## Chlorocebus sabaeus GCN1 GCN1 activator of EIF2AK4 [A0A0D9S4H3]

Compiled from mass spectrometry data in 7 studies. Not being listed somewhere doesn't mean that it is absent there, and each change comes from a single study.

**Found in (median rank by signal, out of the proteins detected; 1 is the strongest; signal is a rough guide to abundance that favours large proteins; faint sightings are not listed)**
- Vero E6 cells  no. 290 of 5100 (2 studies, 130 to 440)
- COS-7 cells  no. 620 of 7900 (1 study)
- Vero E6 cells (Chlorocebus sabaeus with Severe acute respiratory syndrome coronavirus 2)  no. 420 of 2900 (6 studies, 120 to 440)